**40S ribosomal protein S8 (XP_003128108.1), Sus scrofa**

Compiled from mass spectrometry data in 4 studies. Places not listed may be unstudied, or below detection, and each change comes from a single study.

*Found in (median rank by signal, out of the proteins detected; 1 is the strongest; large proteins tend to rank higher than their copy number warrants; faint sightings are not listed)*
• muscle satellite cells	#100 of 2700 (1 study)
• skeletal muscle (thigh)	#290 of 1700 (1 study)
• skeletal muscle (upper arm)	#280 of 1600 (1 study)
• skeletal muscle	#320 of 1800 (2 studies, 280 to 350)
• maxillary alveolar bone	#170 of 430 (1 study)
• mandibular alveolar bone	#180 of 400 (1 study)
• triceps brachii muscle	#380 of 950 (1 study)
• heart	#540 of 1700 (1 study)
• biceps femoris muscle	#430 of 910 (1 study)